**Acetyltransf_6 domain-containing protein (BT_1684), Bacteroides thetaiotaomicron**

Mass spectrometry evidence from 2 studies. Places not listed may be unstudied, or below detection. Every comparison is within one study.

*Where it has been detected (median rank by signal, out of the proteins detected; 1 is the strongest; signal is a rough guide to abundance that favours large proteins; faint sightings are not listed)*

  cultured cells (Bacteroides thetaiotaomicron with Agathobacter rectalis): rank 660 of 2000 (1 study)
  cultured cells: rank 810 of 2000 (1 study)

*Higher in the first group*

  BT1221 (G6PDH) deletion vs wild type — whole cells of Bacteroides thetaiotaomicron VPI-5482 — 3.7x (n=6)
  rokA (glucokinase) deletion vs wild type — whole cells of Bacteroides thetaiotaomicron VPI-5482 — 2.9x (n=5)
  rokA deletion in ppGpp0 background vs ppGpp0 alone — whole cells of Bacteroides thetaiotaomicron VPI-5482 — 1.8x (n=6)

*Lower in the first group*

  ppGpp0 in rokA deletion vs rokA deletion alone — whole cells of Bacteroides thetaiotaomicron VPI-5482 — 1.8x (n=5)